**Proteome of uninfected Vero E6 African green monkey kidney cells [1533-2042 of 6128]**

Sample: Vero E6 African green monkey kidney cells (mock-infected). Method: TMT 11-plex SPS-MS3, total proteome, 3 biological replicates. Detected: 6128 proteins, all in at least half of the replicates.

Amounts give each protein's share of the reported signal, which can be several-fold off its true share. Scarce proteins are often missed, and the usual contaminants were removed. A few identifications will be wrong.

IK (IK cytokine): 0.021%; TRIP13 (Thyroid hormone receptor interactor 13): 0.021%; ATP1B1 (Sodium/potassium-transporting ATPase subunit beta): 0.021%; SNX27 (Sorting nexin 27): 0.021%; GSK3A (Glycogen synthase kinase 3 alpha): 0.021%; CARKD (ATP-dependent (S)-NAD(P)H-hydrate dehydratase): 0.021%; AKAP8 (A-kinase anchoring protein 8): 0.021%; TIMM23 (Mitochondrial import inner membrane translocase subunit TIM23): 0.021%; MYEF2 (Myelin expression factor 2): 0.021%; FNBP1L (Formin binding protein 1 like): 0.021%; EPB41L2 (Erythrocyte membrane protein band 4.1 like 2): 0.021%; EIF1AD (Eukaryotic translation initiation factor 1A domain containing): 0.021%; AP1B1 (AP complex subunit beta): 0.021%; FN3KRP (Fructosamine 3 kinase related protein): 0.021%; DNAJA3 (DnaJ heat shock protein family (Hsp40) member A3): 0.021%; LSM14A (LSM14A mRNA processing body assembly factor): 0.021%; THUMPD1 (THUMP domain containing 1): 0.021%; A0A0D9RD68 (Parathymosin): 0.021%; RDH11 (NADP-retinol dehydrogenase): 0.021%; TANGO6 (Transport and golgi organization 6 homolog): 0.021%; NCK1 (Cytoplasmic protein): 0.021%; PPP1R10 (Protein phosphatase 1 regulatory subunit 10): 0.021%; APP (Amyloid beta precursor protein): 0.021%; ACAT1 (Acetyl-CoA acetyltransferase 1): 0.021%; NMT1 (Glycylpeptide N-tetradecanoyltransferase): 0.021%.
NOP58 (NOP58 ribonucleoprotein): 0.021%; NPTN (Neuroplastin): 0.021%; ALG2 (ALG2 alpha-1,3/1,6-mannosyltransferase): 0.021%; YTHDF3 (YTH N6-methyladenosine RNA binding protein 3): 0.021%; POLR2E (RNA polymerase II subunit E): 0.021%; GFAP (Glial fibrillary acidic protein): 0.021%; VCAM1 (Vascular cell adhesion molecule 1): 0.021%; CRYBG1 (Crystallin beta-gamma domain containing 1): 0.021%; HDAC6 (Histone deacetylase 6): 0.021%; STIM1 (Stromal interaction molecule 1): 0.021%; UTP3 (UTP3 small subunit processome component): 0.021%; ATAD3A (ATPase family AAA domain containing 3A): 0.021%; YTHDF2 (YTH N6-methyladenosine RNA binding protein 2): 0.021%; PRKRIP1 (PRKR interacting protein 1): 0.021%; ALDH1A2 (Aldehyde dehydrogenase 1 family member A2): 0.021%; SYMPK (Symplekin): 0.021%; DHX36 (DEAH-box helicase 36): 0.021%; EFNB1 (Ephrin B1): 0.021%; PSMA3 (Proteasome subunit alpha type): 0.021%; PMPCB (Peptidase, mitochondrial processing beta subunit): 0.021%; RBM8A (RNA-binding protein 8A): 0.021%; SLC35B2 (Solute carrier family 35 member B2): 0.021%; ATRX (ATRX chromatin remodeler): 0.021%; MSH2 (DNA mismatch repair protein): 0.021%; VAPA (VAMP associated protein A): 0.021%.
STAM (Signal transducing adaptor molecule): 0.021%; EIF4E (Eukaryotic translation initiation factor 4E): 0.021%; RO60 (Ro60, Y RNA binding protein): 0.021%; ARHGEF28 (Rho guanine nucleotide exchange factor 28): 0.021%; COX16 (Cytochrome c oxidase assembly factor COX16): 0.021%; NFKB2 (Nuclear factor kappa B subunit 2): 0.021%; HIBADH (3-hydroxyisobutyrate dehydrogenase): 0.021%; HDGF (Heparin binding growth factor): 0.021%; SPG7 (SPG7 matrix AAA peptidase subunit, paraplegin): 0.021%; RPS15 (Ribosomal protein S15): 0.021%; RAB10 (RAB10, member RAS oncogene family): 0.021%; ZMYM2 (Zinc finger MYM-type containing 2): 0.021%; CNPY3 (Canopy FGF signaling regulator 3): 0.021%; PAPOLA (Poly(A) polymerase): 0.021%; ATP5PB (ATP synthase peripheral stalk-membrane subunit b): 0.021%; RAI14 (Retinoic acid induced 14): 0.021%; ARL2 (ADP ribosylation factor like GTPase 2): 0.021%; FAM114A1 (Family with sequence similarity 114 member A1): 0.021%; ECI1 (Enoyl-CoA delta isomerase 1): 0.021%; GTF2F2 (General transcription factor IIF subunit 2): 0.021%; CHMP4A (Charged multivesicular body protein 4A): 0.021%; A0A0D9SBF5 (Elongation factor 1-beta): 0.021%; OSBPL3 (Oxysterol-binding protein): 0.021%; CPOX (Coproporphyrinogen oxidase): 0.02%; SF3A2 (Splicing factor 3a subunit 2): 0.02%.
PLK1 (Serine/threonine-protein kinase PLK): 0.02%; A0A0D9S9Q0 (Small ribosomal subunit protein bS16m): 0.02%; MMUT (Methylmalonyl-CoA mutase): 0.02%; CCDC25 (Coiled-coil domain containing 25): 0.02%; P4HA2 (Prolyl 4-hydroxylase subunit alpha 2): 0.02%; IDH2 (Isocitrate dehydrogenase): 0.02%; LMCD1 (LIM and cysteine rich domains 1): 0.02%; TRIP4 (Thyroid hormone receptor interactor 4): 0.02%; GALNT2 (Polypeptide N-acetylgalactosaminyltransferase): 0.02%; STXBP3 (Syntaxin binding protein 3): 0.02%; DPP3 (Dipeptidyl peptidase 3): 0.02%; A0A0D9RKY6 (GLOBIN domain-containing protein): 0.02%; A0A0D9R8P8 (SAP domain-containing protein): 0.02%; NUDC (Nuclear distribution C, dynein complex regulator): 0.02%; CCDC50 (Coiled-coil domain containing 50): 0.02%; GPD1L (Glycerol-3-phosphate dehydrogenase): 0.02%; SEC13 (SEC13 homolog, nuclear pore and COPII coat complex component): 0.02%; MBD3 (Methyl-CpG binding domain protein 3): 0.02%; SOD2 (Superoxide dismutase): 0.02%; HADH (Hydroxyacyl-CoA dehydrogenase): 0.02%; ITGA1 (Integrin subunit alpha 1): 0.02%; GPKOW (G-patch domain and KOW motifs): 0.02%; SEC11A (Signal peptidase complex catalytic subunit SEC11): 0.02%; MRPL16 (Mitochondrial ribosomal protein L16): 0.02%; COPG2 (Coatomer subunit gamma): 0.02%.
ANXA6 (Annexin): 0.02%; A0A0D9RGD7 (Ribosomal protein L7 like 1): 0.02%; RSF1 (Remodeling and spacing factor 1): 0.02%; GGCX (Gamma-glutamyl carboxylase): 0.02%; A0A0D9SCI5 (Ubiquitin-like domain-containing protein): 0.02%; SRPRA (SRP receptor subunit alpha): 0.02%; PPM1B (PPM-type phosphatase domain-containing protein): 0.02%; CNDP2 (Carnosine dipeptidase 2): 0.02%; ASRGL1 (Asparaginase and isoaspartyl peptidase 1): 0.02%; NEDD4 (E3 ubiquitin-protein ligase): 0.02%; ZMAT2 (Zinc finger matrin-type 2): 0.02%; CCDC47 (Coiled-coil domain containing 47): 0.02%; CUL4B (Cullin 4B): 0.02%; SMNDC1 (Survival motor neuron domain containing 1): 0.02%; A0A0D9SBF6 (PDZ domain-containing protein): 0.02%; GABARAP (GABA type A receptor-associated protein): 0.02%; RAB5C (RAB5C, member RAS oncogene family): 0.02%; A0A0D9RHG5 (Family with sequence similarity 98 member A): 0.02%; EMC7 (ER membrane protein complex subunit 7): 0.02%; CNOT10 (CCR4-NOT transcription complex subunit 10): 0.02%; SLC16A1 (Solute carrier family 16 member 1): 0.02%; SUSD5 (Sushi domain containing 5): 0.02%; RBM25 (RNA binding motif protein 25): 0.02%; RABGGTA (Rab geranylgeranyltransferase subunit alpha): 0.02%; NEDD1 (NEDD1 gamma-tubulin ring complex targeting factor): 0.02%.
STRN4 (Striatin 4): 0.02%; PON2 (Paraoxonase 2): 0.02%; HIBCH (3-hydroxyisobutyryl-CoA hydrolase, mitochondrial): 0.02%; THRAP3 (Thyroid hormone receptor associated protein 3): 0.02%; LPCAT1 (Lysophosphatidylcholine acyltransferase 1): 0.02%; SNTB2 (Syntrophin beta 2): 0.02%; RPL24 (Ribosomal protein L24): 0.02%; FKBP10 (Peptidylprolyl isomerase): 0.02%; CCNT1 (Cyclin T1): 0.02%; KYNU (Kynureninase): 0.02%; ANKLE2 (Ankyrin repeat and LEM domain containing 2): 0.02%; DIS3L2 (DIS3-like exonuclease 2): 0.02%; CARM1 (Coactivator associated arginine methyltransferase 1): 0.02%; GUK1 (Guanylate kinase 1): 0.02%; EMD (Emerin): 0.02%; NCLN (Nicalin): 0.02%; FXR2 (FMR1 autosomal homolog 2): 0.02%; TLE4 (TLE family member 4, transcriptional corepressor): 0.02%; A0A0D9R3G2 (Reticulon): 0.02%; ABCF1 (ATP binding cassette subfamily F member 1): 0.02%; A0A0D9R6J8 (Uncharacterized protein): 0.02%; PHB2 (Prohibitin): 0.02%; CD2BP2 (CD2 cytoplasmic tail binding protein 2): 0.02%; BTF3 (Transcription factor BTF3): 0.02%; NOL10 (Nucleolar protein 10): 0.02%.
EXOSC4 (Exosome component 4): 0.02%; CBR4 (Carbonyl reductase 4): 0.02%; CSNK1A1 (Casein kinase 1 alpha 1): 0.02%; POLR2I (DNA-directed RNA polymerase subunit): 0.02%; CGNL1 (Cingulin like 1): 0.02%; GOT2 (Aspartate aminotransferase): 0.02%; LTA4H (Leukotriene A(4) hydrolase): 0.02%; SEPTIN10 (Septin 10): 0.02%; A0A0D9RWY2 (MGS domain-containing protein): 0.02%; TMEM189-UBE2V1 (TMEM189-UBE2V1 readthrough): 0.02%; RFC5 (Replication factor C subunit 5): 0.02%; A0A0D9S4R6 (KOW domain-containing protein): 0.02%; ANKHD1 (ANK_REP_REGION domain-containing protein): 0.02%; NOL7 (Nucleolar protein 7): 0.02%; MTX2 (Metaxin 2): 0.02%; PGP (Phosphoglycolate phosphatase): 0.02%; PARK7 (Parkinsonism associated deglycase): 0.02%; A0A0D9RT05 (Tudor domain-containing protein): 0.02%; VPS35 (Vacuolar protein sorting-associated protein 35): 0.02%; CRIP1 (LIM zinc-binding domain-containing protein): 0.02%; SERPINB9 (Serpin family B member 9): 0.02%; AK1 (Adenylate kinase isoenzyme 1): 0.02%; LMNB2 (Lamin B2): 0.02%; CNPY2 (Canopy FGF signaling regulator 2): 0.02%; RFC3 (Replication factor C subunit 3): 0.02%.
SUCLG1 (Succinate--CoA ligase): 0.02%; LEMD3 (LEM domain containing 3): 0.02%; PAK1IP1 (PAK1 interacting protein 1): 0.02%; TRIM5 (Tripartite motif-containing protein 5): 0.02%; MRE11 (Double-strand break repair protein): 0.02%; RAB6B (RAB6B, member RAS oncogene family): 0.02%; UBA3 (Ubiquitin like modifier activating enzyme 3): 0.02%; CPPED1 (Calcineurin like phosphoesterase domain containing 1): 0.02%; MRPL46 (Mitochondrial ribosomal protein L46): 0.02%; ZMYM4 (Zinc finger MYM-type containing 4): 0.02%; LRP1 (LDL receptor related protein 1): 0.019%; HELLS (Helicase, lymphoid specific): 0.019%; EIF2A (Eukaryotic translation initiation factor 2A): 0.019%; AGA (Aspartylglucosaminidase): 0.019%; A0A0D9QV23 (Methyltransferase-like protein): 0.019%; AIMP1 (Aminoacyl tRNA synthetase complex interacting multifunctional protein 1): 0.019%; IPO11 (Importin 11): 0.019%; CACTIN (Cactin, spliceosome C complex subunit): 0.019%; KLC4 (Kinesin light chain 4): 0.019%; GCC2 (GRIP and coiled-coil domain containing 2): 0.019%; RNF20 (E3 ubiquitin protein ligase): 0.019%; A0A0D9S640 (Transcription termination factor 2): 0.019%; ENOSF1 (Enolase superfamily member 1): 0.019%; ESF1 (ESF1 nucleolar pre-rRNA processing protein homolog): 0.019%; RTCA (RNA 3'-terminal phosphate cyclase): 0.019%.
ANAPC1 (Anaphase promoting complex subunit 1): 0.019%; RBM17 (RNA binding motif protein 17): 0.019%; NDUFB3 (NADH:ubiquinone oxidoreductase subunit B3): 0.019%; SRSF5 (Serine and arginine rich splicing factor 5): 0.019%; CETN3 (Centrin 3): 0.019%; RHEB (Ras homolog, mTORC1 binding): 0.019%; PRKAR2A (Protein kinase cAMP-dependent type II regulatory subunit alpha): 0.019%; BNIP1 (BCL2 interacting protein 1): 0.019%; KIFAP3 (Kinesin associated protein 3): 0.019%; TMED1 (Transmembrane p24 trafficking protein 1): 0.019%; KRR1 (KRR1 small subunit processome component): 0.019%; A0A0D9RGF2 (Protein phosphatase 4 regulatory subunit 2): 0.019%; DDX23 (DEAD-box helicase 23): 0.019%; ARPIN (Clat_adaptor_s domain-containing protein): 0.019%; GFPT1 (Glutamine--fructose-6-phosphate transaminase 1): 0.019%; A0A0D9SCQ7 (TAR DNA-binding protein 43): 0.019%; MRPL27 (Mitochondrial ribosomal protein L27): 0.019%; DUSP3 (Dual specificity protein phosphatase): 0.019%; EIF3M (Eukaryotic translation initiation factor 3 subunit M): 0.019%; YES1 (Tyrosine-protein kinase): 0.019%; S100A13 (S100 calcium binding protein A13): 0.019%; NIBAN2 (Niban apoptosis regulator 2): 0.019%; WDR45B (WD repeat domain 45B): 0.019%; DNAJC7 (DnaJ heat shock protein family (Hsp40) member C7): 0.019%; COX19 (Cytochrome c oxidase assembly factor COX19): 0.019%.
HSP90AA1 (HATPase_c domain-containing protein): 0.019%; BRD2 (Bromodomain containing 2): 0.019%; EXOC2 (Exocyst complex component 2): 0.019%; LSS (Terpene cyclase/mutase family member): 0.019%; NOC3L (Nucleolar complex protein 3 homolog): 0.019%; COPS3 (COP9 signalosome subunit 3): 0.019%; A0A0D9QXJ8 (UDENN domain-containing protein): 0.019%; MRPL50 (Mitochondrial ribosomal protein L50): 0.019%; CNP (2',3'-cyclic-nucleotide 3'-phosphodiesterase): 0.019%; A0A0D9SD63 (Tr-type G domain-containing protein): 0.019%; A0A0D9SB46 (Coiled-coil-helix-coiled-coil-helix domain containing 2): 0.019%; HIST1H1C (Histone cluster 1 H1 family member c): 0.019%; A0A0D9SDL2 (BMP-2-inducible protein kinase C-terminal domain-containing protein): 0.019%; A0A0D9SAS7 (PX domain-containing protein): 0.019%; EMC4 (ER membrane protein complex subunit 4): 0.019%; DNAJB12 (DnaJ heat shock protein family (Hsp40) member B12): 0.019%; SPATS2L (Spermatogenesis associated serine rich 2 like): 0.019%; DHX16 (DEAH-box helicase 16): 0.019%; A0A0D9R2T6 (Prothymosin alpha): 0.019%; ALDH1B1 (Aldehyde dehydrogenase 1 family member B1): 0.019%; EPHA2 (EPH receptor A2): 0.019%; PEX3 (Peroxisomal biogenesis factor 3): 0.019%; PFDN5 (Prefoldin subunit 5): 0.019%; RPLP0 (60S acidic ribosomal protein P0): 0.019%; RAB18 (RAB18, member RAS oncogene family): 0.019%.
SCARB2 (Scavenger receptor class B member 2): 0.019%; A0A0D9QXF7 (Proteasome subunit alpha type): 0.019%; FAF1 (Fas associated factor 1): 0.019%; PPP1CB (Serine/threonine-protein phosphatase): 0.019%; VRK1 (VRK serine/threonine kinase 1): 0.019%; MDC1 (Mediator of DNA damage checkpoint 1): 0.019%; PSMB1 (Proteasome subunit beta): 0.019%; POP1 (POP1 homolog, ribonuclease P/MRP subunit): 0.019%; LRRC41 (Leucine rich repeat containing 41): 0.019%; SLC7A1 (Solute carrier family 7 member 1): 0.019%; ZFR (Zinc finger RNA binding protein): 0.019%; RPUSD3 (RNA pseudouridine synthase D3): 0.019%; CLYBL (Citrate lyase beta like): 0.019%; WARS2 (Tryptophanyl tRNA synthetase 2, mitochondrial): 0.019%; A0A0D9RW73 (3-oxoacid CoA-transferase 1): 0.019%; PSMD9 (PDZ domain-containing protein): 0.019%; FADS3 (Fatty acid desaturase 3): 0.019%; USP8 (Ubiquitin carboxyl-terminal hydrolase): 0.019%; GNAI3 (G protein subunit alpha i3): 0.019%; U2AF1 (U2 small nuclear RNA auxiliary factor 1): 0.019%; COMT (Catechol O-methyltransferase): 0.019%; ARPC5L (Actin-related protein 2/3 complex subunit 5): 0.019%; BICD2 (BICD cargo adaptor 2): 0.019%; TMPO (Thymopoietin): 0.019%; ARFIP1 (ADP ribosylation factor interacting protein 1): 0.019%.
ANXA11 (Annexin): 0.019%; BCL9L (BCL9 like): 0.019%; YTHDC1 (YTH domain containing 1): 0.019%; PPP2R2A (Serine/threonine-protein phosphatase 2A 55 kDa regulatory subunit B): 0.019%; SCRN1 (Secernin 1): 0.019%; WIPI2 (WD repeat domain, phosphoinositide interacting 2): 0.019%; ABCC4 (ATP binding cassette subfamily C member 4): 0.019%; FANCD2 (FA complementation group D2): 0.019%; CTDP1 (RNA polymerase II subunit A C-terminal domain phosphatase): 0.019%; RAB12 (RAB12, member RAS oncogene family): 0.019%; RPA3 (Replication protein A3): 0.019%; ACSS2 (Acyl-CoA synthetase short chain family member 2): 0.019%; GSDMD (Gasdermin D): 0.019%; FAM120C (Family with sequence similarity 120C): 0.019%; PPP4R3A (Protein phosphatase 4 regulatory subunit 3A): 0.019%; YTHDF1 (YTH N6-methyladenosine RNA binding protein 1): 0.019%; SNX9 (Sorting nexin): 0.019%; DPP9 (Dipeptidyl peptidase 9): 0.019%; MTMR1 (Myotubularin related protein 1): 0.019%; SEH1L (SEH1 like nucleoporin): 0.019%; ACTR1A (Actin related protein 1A): 0.019%; IMPA1 (Inositol-1-monophosphatase): 0.019%; NSUN5 (NOP2/Sun RNA methyltransferase 5): 0.019%; ARGLU1 (Arginine and glutamate rich 1): 0.019%; A0A0D9RUA5 (L-lactate dehydrogenase): 0.019%.
RCN1 (Reticulocalbin 1): 0.019%; SUCLA2 (Succinate-CoA ligase ADP-forming beta subunit): 0.019%; SFPQ (Splicing factor proline and glutamine rich): 0.019%; TCF25 (Transcription factor 25): 0.019%; SNRPA (Small nuclear ribonucleoprotein polypeptide A): 0.019%; SRM (Spermidine synthase): 0.019%; C1GALT1 (Glycoprotein-N-acetylgalactosamine 3-beta-galactosyltransferase 1): 0.018%; MED24 (Mediator complex subunit 24): 0.018%; ARHGEF40 (Rho guanine nucleotide exchange factor 40): 0.018%; RPL15 (Ribosomal protein L15): 0.018%; ANK2 (Ankyrin 2): 0.018%; CAMK2G (Calcium/calmodulin dependent protein kinase II gamma): 0.018%; MRPL9 (Mitochondrial ribosomal protein L9): 0.018%; ROCK2 (Rho-associated protein kinase): 0.018%; PENK (Proenkephalin): 0.018%; SKP1 (S-phase kinase associated protein 1): 0.018%; USO1 (USO1 vesicle transport factor): 0.018%; THOC3 (THO complex 3): 0.018%; INPP5B (Inositol polyphosphate-5-phosphatase B): 0.018%; DDX39B (DExD-box helicase 39B): 0.018%; OCRL (OCRL inositol polyphosphate-5-phosphatase): 0.018%; FLOT2 (Flotillin): 0.018%; EHHADH (Enoyl-CoA hydratase and 3-hydroxyacyl CoA dehydrogenase): 0.018%; PSMD12 (Proteasome 26S subunit, non-ATPase 12): 0.018%; COG6 (Conserved oligomeric Golgi complex subunit 6): 0.018%.
UBE2Q1 (Ubiquitin conjugating enzyme E2 Q1): 0.018%; TXNDC17 (Thioredoxin domain containing 17): 0.018%; TOLLIP (Toll interacting protein): 0.018%; FAT1 (FAT atypical cadherin 1): 0.018%; NOC2L (NOC2 like nucleolar associated transcriptional repressor): 0.018%; RBM39 (RNA binding motif protein 39): 0.018%; HIP1R (Huntingtin interacting protein 1 related): 0.018%; UTP15 (UTP15 small subunit processome component): 0.018%; MRPS5 (Mitochondrial ribosomal protein S5): 0.018%; PDE12 (Phosphodiesterase 12): 0.018%; TOMM34 (Translocase of outer mitochondrial membrane 34): 0.018%; RNF40 (E3 ubiquitin protein ligase): 0.018%; KPNA2 (Importin subunit alpha): 0.018%; MAP2K7 (Mitogen-activated protein kinase kinase 7): 0.018%; ADAMTS1 (ADAM metallopeptidase with thrombospondin type 1 motif 1): 0.018%; SCAF8 (SR-related CTD associated factor 8): 0.018%; ELMO2 (Engulfment and cell motility 2): 0.018%; HEATR3 (HEAT repeat containing 3): 0.018%; A0A0D9RAG5 (Aldo_ket_red domain-containing protein): 0.018%; PRORP (Mitochondrial ribonuclease P catalytic subunit): 0.018%; A0A0D9R6H5 (Small ribosomal subunit protein uS8): 0.018%; A0A0D9S700 (Zinc finger Ran-binding domain-containing protein 2): 0.018%; G3BP2 (G3BP stress granule assembly factor 2): 0.018%; ADSSL1 (Adenylosuccinate synthetase isozyme 1): 0.018%; LRRFIP1 (LRR binding FLII interacting protein 1): 0.018%.
PRKAB1 (Protein kinase AMP-activated non-catalytic subunit beta 1): 0.018%; STK3 (Serine/threonine kinase 3): 0.018%; RBMS2 (RNA binding motif single stranded interacting protein 2): 0.018%; C3 (Complement C3): 0.018%; MGST1 (Microsomal glutathione S-transferase 1): 0.018%; ZFAND1 (Zinc finger AN1-type containing 1): 0.018%; CMTR1 (Cap methyltransferase 1): 0.018%; EPHX1 (Epoxide hydrolase): 0.018%; GCSH (Glycine cleavage system H protein): 0.018%; A0A0D9RJK8 (Cytochrome c oxidase subunit 7A2-like, mitochondrial): 0.018%; HNF1B (HNF1 homeobox B): 0.018%; AARS2 (Alanyl-tRNA synthetase 2, mitochondrial): 0.018%; NIPBL (Nipped-B protein): 0.018%; NAP1L1 (Nucleosome assembly protein 1 like 1): 0.018%; MTPAP (Mitochondrial poly(A) polymerase): 0.018%; USP13 (Ubiquitin carboxyl-terminal hydrolase): 0.018%; YBX3 (Y-box binding protein 3): 0.018%; WDHD1 (WD repeat and HMG-box DNA binding protein 1): 0.018%; CD151 (Tetraspanin): 0.018%; ZC3H14 (Zinc finger CCCH-type containing 14): 0.018%; VAC14 (VAC14 component of PIKFYVE complex): 0.018%; S100A2 (Protein S100): 0.018%; TMED9 (Transmembrane p24 trafficking protein 9): 0.018%; TMSB15A (Thymosin beta): 0.018%; THEM6 (Thioesterase superfamily member 6): 0.018%.
BIRC6 (Baculoviral IAP repeat containing 6): 0.018%; NDUFB10 (NADH:ubiquinone oxidoreductase subunit B10): 0.018%; RFC1 (Replication factor C subunit 1): 0.018%; PTGR2 (Prostaglandin reductase 2): 0.018%; ABCD3 (ATP binding cassette subfamily D member 3): 0.018%; C9orf78 (Chromosome 9 open reading frame 78): 0.018%; TIMM21 (Translocase of inner mitochondrial membrane 21): 0.018%; ASPH (Aspartate beta-hydroxylase): 0.018%; NPLOC4 (NPL4 homolog, ubiquitin recognition factor): 0.018%; ATP6V0D1 (V-type proton ATPase subunit): 0.018%; APOBEC3G (Apolipoprotein B mRNA editing enzyme catalytic subunit 3G): 0.018%; GTF3C1 (General transcription factor IIIC subunit 1): 0.018%; PPIF (Peptidyl-prolyl cis-trans isomerase): 0.018%; PIR (Pirin): 0.018%; CPD (Carboxypeptidase D): 0.018%; SAFB (Scaffold attachment factor B): 0.018%; ABHD11 (Abhydrolase domain containing 11): 0.018%; HSD17B2 (Hydroxysteroid 17-beta dehydrogenase 2): 0.018%; TAF7 (TATA-box binding protein associated factor 7): 0.018%; CPSF3 (Cleavage and polyadenylation specific factor 3): 0.018%; LAS1L (LAS1 like, ribosome biogenesis factor): 0.018%; ENOPH1 (Enolase-phosphatase E1): 0.018%; NDRG1 (N-myc downstream regulated 1): 0.018%; MCFD2 (Multiple coagulation factor deficiency 2): 0.018%; PBK (PDZ binding kinase): 0.018%.
KIRREL1 (Kirre like nephrin family adhesion molecule 1): 0.018%; SRR (Serine racemase): 0.018%; PAX6 (Paired box 6): 0.018%; RAF1 (Raf-1 proto-oncogene, serine/threonine kinase): 0.018%; POLRMT (DNA-directed RNA polymerase): 0.018%; EPS8 (Epidermal growth factor receptor pathway substrate 8): 0.018%; GLDC (Glycine cleavage system P protein): 0.018%; SDF2L1 (Stromal cell derived factor 2 like 1): 0.018%; TXNRD1 (Thioredoxin reductase 1): 0.018%; A0A0D9QYA3 (NAC-A/B domain-containing protein): 0.018%; FTSJ3 (pre-rRNA processing protein FTSJ3): 0.018%; CLU (Clusterin): 0.018%; CRIP2 (Cysteine rich protein 2): 0.018%; PARP3 (Poly [ADP-ribose] polymerase): 0.018%; A0A0D9RGT8 (Proline rich coiled-coil 2C): 0.018%; METTL3 (Methyltransferase like 3): 0.018%; FMNL3 (Formin like 3): 0.018%; REEP5 (Receptor expression-enhancing protein): 0.018%; SLC39A7 (Solute carrier family 39 member 7): 0.018%; RTL8C (Retrotransposon Gag like 8C): 0.018%; PSMC4 (Proteasome 26S subunit, ATPase 4): 0.018%; TM9SF1 (Transmembrane 9 superfamily member): 0.018%; HUWE1 (HECT, UBA and WWE domain containing E3 ubiquitin protein ligase 1): 0.018%; A0A0D9S3Y0 (Methyltransf_25 domain-containing protein): 0.018%; BCAT1 (Branched-chain-amino-acid aminotransferase): 0.018%.
RRP1B (Ribosomal RNA processing 1B): 0.018%; CIP2A (Cell proliferation regulating inhibitor of protein phosphatase 2A): 0.018%; STAG1 (Stromal antigen 1): 0.018%; RING1 (Ring finger protein 1): 0.018%; MRPS34 (Mitochondrial ribosomal protein S34): 0.018%; DCDC2 (Doublecortin domain containing 2): 0.018%; DPYSL4 (Dihydropyrimidinase like 4): 0.018%; CREB1 (cAMP responsive element binding protein 1): 0.018%; DAZAP1 (DAZ associated protein 1): 0.018%; DRAP1 (DR1 associated protein 1): 0.018%; ASNA1 (Guided entry of tail-anchored proteins factor 3, ATPase): 0.018%; KAT7 (Histone acetyltransferase): 0.018%; RALB (RAS like proto-oncogene B): 0.018%; ZC3H18 (Zinc finger CCCH-type containing 18): 0.018%; PFDN2 (Prefoldin subunit 2): 0.018%; LSM6 (LSM6 homolog, U6 small nuclear RNA and mRNA degradation associated): 0.018%; LNPK (Lunapark, ER junction formation factor): 0.018%; VPS16 (Vacuolar protein sorting-associated protein 16 homolog): 0.017%; APOE (Apolipoprotein E): 0.017%; CLPTM1 (CLPTM1 regulator of GABA type A receptor forward trafficking): 0.017%; POLR2H (RNA polymerase II subunit H): 0.017%; SERPINB1 (Serpin family B member 1): 0.017%; SOX11 (Transcription factor SOX): 0.017%; CHP1 (Calcineurin like EF-hand protein 1): 0.017%; TOX4 (TOX high mobility group box family member 4): 0.017%.
PSMD13 (Proteasome 26S subunit, non-ATPase 13): 0.017%; PGD (Phosphogluconate dehydrogenase): 0.017%; ACADS (Acyl-CoA dehydrogenase short chain): 0.017%; CAMK1 (Calcium/calmodulin dependent protein kinase I): 0.017%; PRMT3 (Protein arginine methyltransferase 3): 0.017%; COG7 (Component of oligomeric golgi complex 7): 0.017%; SRSF1 (Serine/arginine-rich splicing factor 1): 0.017%; DTYMK (Deoxythymidylate kinase): 0.017%; PCMT1 (Protein-L-isoaspartate O-methyltransferase): 0.017%; EXOSC3 (Exosome component 3): 0.017%; TSG101 (Tumor susceptibility 101): 0.017%; PINX1 (PIN2 (TERF1) interacting telomerase inhibitor 1): 0.017%; CORO1B (Coronin): 0.017%; CCDC12 (Coiled-coil domain containing 12): 0.017%; A0A0D9R800 (Ig-like domain-containing protein): 0.017%; TRAPPC3 (Trafficking protein particle complex subunit): 0.017%; CSNK1E (Protein kinase domain-containing protein): 0.017%; PFKL (ATP-dependent 6-phosphofructokinase): 0.017%; UFD1 (Ubiquitin recognition factor in ER associated degradation 1): 0.017%; NUF2 (NUF2 component of NDC80 kinetochore complex): 0.017%; ELOA (Elongin A): 0.017%; MIER1 (MIER1 transcriptional regulator): 0.017%; NDUFA12 (NADH dehydrogenase [ubiquinone] 1 alpha subcomplex subunit 12): 0.017%; ECHS1 (Enoyl-CoA hydratase, short chain 1): 0.017%; MESD (Mesoderm development LRP chaperone): 0.017%.
NDUFS8 (NADH:ubiquinone oxidoreductase core subunit S8): 0.017%; GYS1 (Glycogen [starch] synthase): 0.017%; PDLIM5 (PDZ and LIM domain 5): 0.017%; BCL10 (BCL10 immune signaling adaptor): 0.017%; SPIN1 (Spindlin 1): 0.017%; TPRN (Phostensin domain-containing protein): 0.017%; PPIL4 (Peptidyl-prolyl cis-trans isomerase): 0.017%; DCP1A (Decapping mRNA 1A): 0.017%; ADAM10 (ADAM metallopeptidase domain 10): 0.017%; TXN2 (Thioredoxin 2): 0.017%; SUZ12 (SUZ12 polycomb repressive complex 2 subunit): 0.017%; ETFB (Electron transfer flavoprotein subunit beta): 0.017%; GSTK1 (Glutathione S-transferase kappa): 0.017%; GNAS (Guanine nucleotide-binding protein G(s) subunit alpha): 0.017%; CHUK (Component of inhibitor of nuclear factor kappa B kinase complex): 0.017%; LUZP1 (Leucine zipper protein 1): 0.017%; CA2 (Carbonic anhydrase 2): 0.017%; PIP4K2C (Phosphatidylinositol-5-phosphate 4-kinase type 2 gamma): 0.017%; TNS1 (Tensin 1): 0.017%; UQCC1 (Ubiquinol-cytochrome c reductase complex assembly factor 1): 0.017%; NIT2 (Nitrilase family member 2): 0.017%; OSBP (Oxysterol-binding protein): 0.017%; MPST (Sulfurtransferase): 0.017%; ZMYM3 (Zinc finger MYM-type containing 3): 0.017%; EIF3L (Eukaryotic translation initiation factor 3 subunit L): 0.017%.
DYNLL2 (Dynein light chain): 0.017%; DDX47 (DEAD-box helicase 47): 0.017%; PTK2 (Protein tyrosine kinase 2): 0.017%; RFK (Riboflavin kinase): 0.017%; TMEM263 (Transmembrane protein 263): 0.017%; MTHFS (5-formyltetrahydrofolate cyclo-ligase): 0.017%; IDH3G (Isocitrate dehydrogenase): 0.017%; DSCC1 (DNA replication and sister chromatid cohesion 1): 0.017%; PHAX (Phosphorylated adaptor for RNA export): 0.017%; JPT1 (Jupiter microtubule associated homolog 1): 0.017%.